# RHOH (Rho-related GTP-binding protein RhoH) in Homo sapiens

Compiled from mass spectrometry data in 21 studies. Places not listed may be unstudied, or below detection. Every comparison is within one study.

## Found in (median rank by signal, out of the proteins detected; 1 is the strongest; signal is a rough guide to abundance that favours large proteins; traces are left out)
iPSC-derived macrophages — no. 2900 of 9100 (1 study)
MOLM-13 cells — no. 2000 of 3800 (1 study)
CCRF-CEM cells — no. 2000 of 3600 (1 study)
LOUCY cells — no. 2100 of 3600 (1 study)
P12-ICHIKAWA cells — no. 2200 of 3300 (1 study)
MOLT-16 cells — no. 2200 of 3400 (1 study)
chronic lymphocytic leukemia cells — no. 2500 of 4000 (2 studies, 2400 to 2700)
CD4+ T cells — no. 3600 of 7700 (2 studies, 3500 to 3800)
CD4+ CAR-T cells — no. 3200 of 5100 (1 study)
memory T cells — no. 3400 of 5500 (1 study)
naive T cells — no. 3400 of 5400 (1 study)
SK-N-BE(2) cells — no. 4100 of 7600 (1 study)
CD8+ CAR-T cells — no. 4100 of 6400 (1 study)
HMy2.C1R cells — no. 5000 of 7700 (1 study)
OCI-Ly1 cells — no. 5200 of 7900 (1 study)

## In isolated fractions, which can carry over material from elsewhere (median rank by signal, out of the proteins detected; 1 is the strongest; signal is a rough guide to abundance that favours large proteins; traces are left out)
A3.01 cells, extracellular vesicles — no. 220 of 770 (1 study)
Jurkat cells, extracellular vesicles — no. 980 of 4100 (2 studies, 660 to 1300)

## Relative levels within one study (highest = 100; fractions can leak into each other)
MOLT-13 cells 100, CCRF-CEM cells 87, COG-LL-317 cells 79, COG-LL-332h cells 78, down to SEM cells 10

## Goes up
primary B cells isolated from human peripheral blood and cultured; EBV infection (2 days) vs uninfected: 2.1x (n=3)
human iPSC-derived macrophages (KOLF2 line) differentiated in culture; LPS (24 h) vs unstimulated: 2.3x (n=3)

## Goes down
human hiPSC-derived Ngn2-induced neurons vs human hiPSCs; Ngn2-induced neurons (18 days) vs hiPSCs: 4.1x (n=2)
human MM.1S multiple myeloma cells; E14 (1 µM, 18 h) vs DMSO: 3.1x (n=4)
in vitro stimulated primary human T cells; chronic vs acute stimulation at day 6: 2.8x (n=3)
in vitro stimulated primary human T cells; chronic vs acute stimulation at day 8: 3.5x (n=3)

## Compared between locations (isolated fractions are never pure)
Homo sapiens CD4+ T cells; membrane/organelle fraction vs cytosol, resting cells: 2.3x higher (n=3)
extracellular vesicles from conditioned medium of human Jurkat cells; 100,000 g pellet vs 10,000 g pellet: 3x higher (n=3)